== Effect of PRDX6 knockdown on the proteome of irradiation-induced senescent human hTERT RPE-1 cells ==

Peroxiredoxin 6 (PRDX6) is a 1-Cys peroxiredoxin that reduces peroxides and also has calcium-independent phospholipase A2 activity. Telomerase-immortalized human retinal pigment epithelial cells (hTERT RPE-1) were made senescent by ionizing radiation and then treated with siRNA against PRDX6 or a non-targeting control. The two were compared by reciprocal SILAC labelling.

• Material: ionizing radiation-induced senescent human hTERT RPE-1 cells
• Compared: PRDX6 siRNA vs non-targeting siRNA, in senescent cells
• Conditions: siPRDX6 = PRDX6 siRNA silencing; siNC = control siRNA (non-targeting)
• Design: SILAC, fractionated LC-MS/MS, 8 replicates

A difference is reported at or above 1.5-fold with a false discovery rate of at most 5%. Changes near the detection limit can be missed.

Of 1035 proteins tested, 25 were higher and 31 lower in “siPRDX6” than in “siNC”.

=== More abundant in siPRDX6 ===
• HMGA2  2.6×, 8/8 agree
• HLA-C  2.5×, 8/8 agree
• PRKAR1A  2.4×, 4/4 agree
• HLA-A  2.3×, 8/8 agree
• S100A6  2.1×, 2/2 agree
• B2M  2.1×, 6/6 agree
• TMSB4X  2×, 8/8 agree
• CRIP2  2×, 4/4 agree
• FTL  2×, 2/2 agree
• STMN1  2×, 7/7 agree
• SFXN3  1.9×, 7/7 agree
• PTPN1  1.9×, 2/2 agree
• SLC25A24  1.9×, 3/3 agree
• EIF6  1.8×, 3/3 agree
• RALY  1.8×, 7/7 agree
• SRRM2  1.8×, 2/2 agree
• ANXA3  1.7×, 5/5 agree
• DPYSL3  1.7×, 8/8 agree
• CPNE1  1.6×, 2/2 agree
• LGALS3  1.6×, 8/8 agree
• MYLK  1.6×, 6/6 agree
• PML  1.6×, 8/8 agree
• HNRNPA3  1.5×, 8/8 agree
• GBP1  1.5×, 4/4 agree
• PDLIM7  1.5×, 8/8 agree

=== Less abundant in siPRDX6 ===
• SERPINE1  8.4×, 7/7 agree
• PRDX6  8×, 8/8 agree
• CCDC80  4.7×, 6/6 agree
• CCN2  3.8×, 2/2 agree
• CACNA2D1  3.7×, 8/8 agree
• SERPINB2  3.6×, 8/8 agree
• FN1  3.5×, 8/8 agree
• THBS1  2.9×, 8/8 agree
• IGFBP7  2.8×, 8/8 agree
• TFRC  2.7×, 6/6 agree
• PAPSS2  2.2×, 8/8 agree
• ITGA2  2.1×, 7/7 agree
• PLAT  2×, 5/5 agree
• PDLIM5  2×, 8/8 agree
• PLOD2  2×, 8/8 agree
• GFPT1  1.9×, 6/8 agree
• ITGAV  1.9×, 8/8 agree
• FBN1  1.8×, 5/6 agree
• TXNRD1  1.8×, 8/8 agree
• CAT  1.8×, 2/2 agree
• SEC22B  1.7×, 8/8 agree
• LXN  1.7×, 8/8 agree
• OAT  1.6×, 8/8 agree
• P4HA1  1.6×, 8/8 agree
• FAM114A1  1.6×, 8/8 agree
• VCAN  1.6×, 6/6 agree
• HSPA5  1.5×, 8/8 agree
• ACTC1/ACTA1  1.5×, 8/8 agree
• PRXL2A  1.5×, 4/4 agree
• PAICS  1.5×, 6/6 agree
• FARSA  1.5×, 2/2 agree

PRDX6 itself is among the strongest decreases, confirming the knockdown. Many other decreased proteins are secreted or matrix-related, including PAI-1 (SERPINE1), PAI-2, CCN2, fibronectin, thrombospondin-1, IGFBP7, fibrillin-1 and versican, pointing to a dampened secretory and matrix programme. The rise in HLA class I chains, beta-2-microglobulin and GBP1 resembles an interferon-type response.